## Signal-induced proliferation-associated 1 (SIPA1), Sus scrofa

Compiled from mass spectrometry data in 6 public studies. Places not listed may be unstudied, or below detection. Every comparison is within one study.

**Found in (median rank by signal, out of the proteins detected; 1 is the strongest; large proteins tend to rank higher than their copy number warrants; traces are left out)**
lung	#440 of 4600 (1 study)
pancreatic ductal organoids	#630 of 8300 (1 study)
lung	#1100 of 6100 (1 study)
liver	#1600 of 5600 (1 study)
caudate nucleus	#2300 of 5100 (1 study)
peripheral blood mononuclear cells	#1800 of 2800 (1 study)